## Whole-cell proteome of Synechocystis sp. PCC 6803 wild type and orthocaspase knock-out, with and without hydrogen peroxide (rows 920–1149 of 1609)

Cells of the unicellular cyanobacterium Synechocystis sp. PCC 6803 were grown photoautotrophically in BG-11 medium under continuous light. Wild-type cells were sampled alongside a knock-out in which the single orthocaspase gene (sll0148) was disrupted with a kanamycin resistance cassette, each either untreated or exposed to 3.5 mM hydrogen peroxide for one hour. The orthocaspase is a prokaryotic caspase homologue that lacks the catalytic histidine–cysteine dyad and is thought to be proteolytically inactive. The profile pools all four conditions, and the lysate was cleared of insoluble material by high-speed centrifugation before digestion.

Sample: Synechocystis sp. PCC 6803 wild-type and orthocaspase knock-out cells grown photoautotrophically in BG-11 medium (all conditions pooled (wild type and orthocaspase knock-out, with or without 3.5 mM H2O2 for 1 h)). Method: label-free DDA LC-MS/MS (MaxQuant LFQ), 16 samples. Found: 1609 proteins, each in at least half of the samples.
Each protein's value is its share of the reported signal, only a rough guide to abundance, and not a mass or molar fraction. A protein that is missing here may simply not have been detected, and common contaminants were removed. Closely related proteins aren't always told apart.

Gene name	Protein	Abundance (ppm)
BAA18824	SH3b domain-containing protein	56
sll0209	Long-chain acyl-[acyl-carrier-protein] reductase	56
suhB	Inositol-1-monophosphatase	56
BAD01793	ATPase_AAA_core domain-containing protein	56
hdrB	Heterodisulfide reductase subunit B	56
BAA18554	Sll0148 protein	56
BAA16655	TGc domain-containing protein	55
slr1608	Uncharacterized protein slr1608	55
sll1178	Uncharacterized protein sll1178	55
BAD02150	CbiA domain-containing protein	54
BAA10144	Germane domain-containing protein	54
ssl0294	UPF0426 protein ssl0294	54
BAA18778	STAS domain-containing protein	54
ycf37	TPR_REGION domain-containing protein	54
pyrC'	Probable dihydroorotase-like protein	54
mltA	MltA domain-containing protein	54
ccmP	Carboxysome shell protein CcmP	54
fmt	Methionyl-tRNA formyltransferase	54
nifJ	Putative pyruvate-flavodoxin oxidoreductase	53
BAD01845	VOC domain-containing protein	53
nrtC	Nitrate import ATP-binding protein NrtC	53
BAA17462	Glyco_trans_2-like domain-containing protein	53
BAD02152	Slr6095 protein	53
BAA10570	ABC transporter domain-containing protein	53
BAA16822	Sll1663 protein	53
dtd3	D-aminoacyl-tRNA deacylase	53
cysQ	Ammonium transport protein	53
BAA10637	AAA_31 domain-containing protein	53
BAA18059	Slr2122 protein	53
sll1388	Universal stress protein Sll1388	53
hglK	HglK	53
BAA17782	GATase_3 domain-containing protein	53
BAA18389	BLUF domain-containing protein	52
BAA16904	Slr1610 protein	52
BAA16717	ABC transporter domain-containing protein	52
BAA16829	Slr1800 protein	52
BAA17204	Thioredoxin domain-containing protein	52
BAA16912	Slr1618 protein	52
BAA10294	Slr0065 protein	52
BAA17161	PAP_fibrillin domain-containing protein	52
sigA	RNA polymerase sigma factor SigA	52
BAA18643	Sll1334 protein	52
rfbG	NAD(P)-bd_dom domain-containing protein	52
slr0677	Putative biopolymer transport protein ExbB-like 2	52
BAA17810	ABC transporter	51
BAA18061	Short-chain alcohol dehydrogenase family	51
phoA	Metallophos domain-containing protein	51
BAA18827	Sll1109 protein	51
dspA	Drug sensory protein A	51
sll0410	Putative esterase sll0410	51
BAA17156	Uma2 domain-containing protein	50
ligA	DNA ligase	50
BAA18201	Histidine kinase domain-containing protein	49
slr0537	Uncharacterized sugar kinase slr0537	48
slr2047	PhoH-like protein	48
slr0863	Metalloprotease slr0863	48
BAA17121	AB hydrolase-1 domain-containing protein	48
hsp17	SHSP domain-containing protein	47
BAA18199	Slr1970 protein	47
BAA16995	AAA_31 domain-containing protein	46
obg	GTPase Obg	46
rpmF	Large ribosomal subunit protein bL32	46
ycf45	R3H domain-containing protein	46
ddh	2-hydroxyaciddehydrogenase	46
BAA17105	PPC domain-containing protein	45
ppsA	Phosphoenolpyruvate synthase	45
BAA10046	GFO_IDH_MocA domain-containing protein	45
BAA18553	Sll0149 protein	45
slr0427	CinA-like protein	45
BAA10456	AAA domain-containing protein	45
moeA	Molybdopterin molybdenumtransferase	45
ponA	Penicillin-binding protein 1A	45
ctaC	Cytochrome c oxidase subunit 2	45
BAA10629	TPR_REGION domain-containing protein	45
speA2	Biosynthetic arginine decarboxylase 2	45
galE	UDP-glucose 4-epimerase	44
BAA16779	Slr1110 protein	44
BAA10459	Methyltransf_21 domain-containing protein	44
sucD	CoA_binding domain-containing protein	44
BAA17577	Slr1363 protein	43
BAD02101	Slr6044 protein	43
ribBA	Riboflavin biosynthesis protein RibBA	43
BAA10135	Sll0756 protein	42
BAA18563	Sll0141 protein	42
BAA16907	Uma2 domain-containing protein	42
queC	7-cyano-7-deazaguanine synthase	42
MgdE	Monoglucosyldiacylglycerol epimerase	42
ccmN	Carboxysome assembly protein CcmN	41
rpaA	DNA-binding dual master transcriptional regulator RpaA	41
rfbJ	Glyco_trans_2-like domain-containing protein	41
BAA18545	Slr0145 protein	41
BAD01849	Sll5079 protein	41
BAA18231	YrdC-like domain-containing protein	41
BAA18377	2Fe-2S ferredoxin-type domain-containing protein	41
BAA17009	Slr1603 protein	40
uvrA	UvrABC system protein A	40
cugP	UTP--glucose-1-phosphate uridylyltransferase	40
BAA18274	Slr1273 protein	40
BAA17300	GGDEF domain-containing protein	40
BAA10618	Amidohydro-rel domain-containing protein	40
BAA18528	Slr0398 protein	40
BAD01946	CbiA domain-containing protein	40
BAA17575	Slr1362 protein	40
BAA16691	Slr0740 protein	39
BAA17731	NTP_transf_9 domain-containing protein	39
ppk	Polyphosphate kinase	39
BAA16648	Nudix hydrolase domain-containing protein	39
BAD02157	Slr6100 protein	39
natA	ABC transporter domain-containing protein	39
clpX	ATP-dependent Clp protease ATP-binding subunit ClpX	39
BAA17382	Slr1201 protein	39
kaiA	Circadian clock oscillator protein KaiA	39
BAA10148	Sll0325 protein	39
BAA18225	Response regulatory domain-containing protein	39
slr0233	Thioredoxin-like protein slr0233	39
pmbA	PmbA protein	38
BAA16783	Slr1773 protein	38
rpoZ	DNA-directed RNA polymerase subunit omega	38
BAA10083	Slr0362 protein	38
mrcA	Penicillin-binding protein 1B	38
BAA16756	Slr1097 protein	38
BAA16940	Phytase-like domain-containing protein	38
sll0640	Uncharacterized transporter sll0640	38
purK	N5-carboxyaminoimidazole ribonucleotide synthase	37
BAA17546	Ssr2406 protein	37
sll0828	Putative amidase	37
lpxB	Lipid-A-disaccharide synthase	37
pyrF	Orotidine 5'-phosphate decarboxylase	37
BAA17723	Methylenetetrahydrofolate reductase	37
panB	3-methyl-2-oxobutanoate hydroxymethyltransferase	37
csd	Probable cysteine desulfurase	37
BAA10375	OmpR subfamily	37
BAA16670	Slr0723 protein	37
BAA17114	Fat protein	36
BAA10460	Methyltransf_21 domain-containing protein	36
proB	Glutamate 5-kinase	36
BAA18854	Sll0572 protein	36
msrA2	Peptide methionine sulfoxide reductase MsrA 2	36
BAA16633	Metallophos domain-containing protein	35
BAA17240	HMA domain-containing protein	35
uvrB	UvrABC system protein B	35
sasA	Adaptive-response sensory kinase SasA	35
BAA10769	Slr0765 protein	35
BAA10461	Slr0912 protein	35
BAA16759	Slr1100 protein	35
smpB	SsrA-binding protein	35
rpsR	Small ribosomal subunit protein bS18	35
pdxA	4-hydroxythreonine-4-phosphate dehydrogenase	35
BAA10573	Methyltranfer_dom domain-containing protein	35
BAA18650	Sll1367 protein	34
ppx	Exopolyphosphatase	34
thrB	Homoserine kinase	34
BAA10784	CheW-like domain-containing protein	34
BAA18698	DAO domain-containing protein	34
divK	Response regulatory domain-containing protein	34
BAA17655	HATPase_c domain-containing protein	34
BAA16994	Sll1515 protein	34
fumC	Fumarate hydratase class II	34
BAA10444	TPR_REGION domain-containing protein	34
ccsA	Cytochrome c biogenesis protein CcsA	34
nnr	Bifunctional NAD(P)H-hydrate repair enzyme Nnr	34
tmk	Thymidylate kinase	34
rfbU	Mannosyltransferase B	34
BAA18684	Sll0623 protein	34
BAA18297	Sll1446 protein	33
BAA17258	DUF4040 domain-containing protein	33
BAA10275	Sll0066 protein	33
BAA18376	FHA domain-containing protein	33
BAA17309	Sll1071 protein	33
ycf22	MlaD domain-containing protein	33
gmk	Guanylate kinase	33
cbbZp	Phosphoglycolate phosphatase	33
BAA17987	Sll1979 protein	33
pth	Peptidyl-tRNA hydrolase	33
aroQ	3-dehydroquinate dehydratase	33
BAA17234	Slr1704 protein	33
rfbC	dTDP-4-dehydrorhamnose 3,5-epimerase	33
BAA16928	Slr1076 protein	33
BAA18743	Sll0735 protein	33
BAA16794	MsrB domain-containing protein	32
ispF	2-C-methyl-D-erythritol 2,4-cyclodiphosphate synthase	32
isiB	Flavodoxin	32
BAA18739	Regulatory components of sensory transduction system	32
BAA17626	Sll0860 protein	32
nrtD	ABC transporter domain-containing protein	32
ssl1972	UPF0367 protein ssl1972	32
BAA18388	Response regulatory domain-containing protein	32
sll0400	Uncharacterized protein sll0400	31
BAA10602	Sll0471 protein	31
glcF	Glycolate oxidase subunit (Fe-S) protein	31
BAA17888	Slr2000 protein	31
BAA10246	Sll0413 protein	31
BAA10838	TPR_REGION domain-containing protein	31
BAA17280	Sll1911 protein	31
BAA16697	GST N-terminal domain-containing protein	31
trpC	Indole-3-glycerol phosphate synthase	31
icfG	Protein IcfG	31
BAA10676	Sll0283 protein	31
BAA10228	Slr0226 protein	31
BAA16966	OmpR subfamily	31
BAA16906	Uma2 domain-containing protein	30
BAA18681	Sll0625 protein	30
BAA18245	R3H domain-containing protein	30
BAA18426	Slr0959 protein	30
thiO/thiG	Bifunctional protein ThiO/ThiG	30
BAD02117	N-acetyltransferase domain-containing protein	30
BAA18224	Response regulatory domain-containing protein	30
sphX	Protein SphX	30
queF	NADPH-dependent 7-cyano-7-deazaguanine reductase	30
speA1	Biosynthetic arginine decarboxylase 1	29
rimP	Ribosome maturation factor RimP	29
BAA18103	UDG domain-containing protein	29
slr1101	Universal stress protein Slr1101	29
BAA17749	Sll1696 protein	29
BAD02015	PIN_10 domain-containing protein	29
sll0873	Carboxyaminopropylagmatine decarboxylase	29
BAA18273	SLH domain-containing protein	29
nifS	Cysteine desulfurase IscS	29
BAA18346	Sodium-coupled permease	28
sll0100	Probable hydrolase sll0100	28
manA	MannoseP_isomer domain-containing protein	28
BAA18665	NifU domain-containing protein	28
ppc	Phosphoenolpyruvate carboxylase	28
BAA10504	PBP_domain domain-containing protein	28
BAA18874	Cyclic nucleotide-binding domain-containing protein	28
mutM	Formamidopyrimidine-DNA glycosylase	28
BAA17763	Slr1732 protein	27
slr1573	Purine nucleoside phosphorylase slr1573	27
adk2	Adenylate kinase 2	27
BAA16915	Glyco_trans_2-like domain-containing protein	27